Morf4l2, Mortality factor 4-like protein 2 in Rattus norvegicus [Q6QI89]

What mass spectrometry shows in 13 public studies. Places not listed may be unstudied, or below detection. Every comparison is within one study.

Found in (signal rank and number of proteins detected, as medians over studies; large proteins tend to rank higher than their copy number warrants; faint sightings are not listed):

- heart primordium; #1300 of 7200 (1 study)
- INS-1 832/13 cells; #880 of 3200 (1 study)
- INS-1 cells; #1100 of 5000 (1 study)
- primitive heart tube; #1800 of 7100 (1 study)
- PC12 cells; #1100 of 1900 (1 study)
- Sertoli cells; #2300 of 4400 (1 study)
- INS-1E cells; #3600 of 10000 (1 study)
- cardiomyocytes; #2400 of 4000 (1 study)
- NR8383 cells; #3700 of 6000 (1 study)
- cultured neuronal cells; #3900 of 6300 (1 study)
- neurointermediate lobe of pituitary; #4800 of 7800 (1 study)

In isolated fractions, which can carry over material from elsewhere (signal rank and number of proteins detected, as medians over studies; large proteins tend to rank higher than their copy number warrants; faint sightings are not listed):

- INS-1E cells, membranes; #1900 of 9300 (1 study)

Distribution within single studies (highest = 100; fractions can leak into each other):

- fractions of INS-1E cells: membranes 100, nucleus 41, whole 40, cytoplasm 31

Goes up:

- iE-DAP (24 h) vs untreated [rat alveolar macrophage NR8383 cells]: 1.6× (n=4)

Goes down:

- angiotumoroid (tumor cells plus microvascular fragments) vs tumor cell spheroid [angiotumoroids of primary rat breast tumor cells co-cultured with adipose-derived microvascular fragments in low-attachment culture vs spheroids of primary rat breast tumor cells grown in low-attachment culture]: 2× (n=4)
- thapsigargin 200 nM (4 h) vs untreated [rat INS-1E insulinoma cells]: 2.1× (n=2)
- thapsigargin 200 nM (16 h) vs untreated [rat INS-1E insulinoma cells]: 1.9× (n=2)
- thapsigargin 200 nM (24 h) vs untreated [rat INS-1E insulinoma cells]: 1.5× (n=2)
- 3 days of differentiation vs undifferentiated myoblasts [membrane-enriched fraction of rat L6 myoblast cell line differentiated into myotubes]: 1.6× (n=3)
- 7-day myotubes vs undifferentiated myoblasts [membrane-enriched fraction of rat L6 myoblast cell line differentiated into myotubes]: 1.8× (n=3)

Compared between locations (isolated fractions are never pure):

- cytoplasm vs total lysate [Rattus norvegicus INS-1E cells]: 1.6× lower (n=3)
- membrane fraction vs total lysate [Rattus norvegicus INS-1E cells]: 1.9× higher (n=3)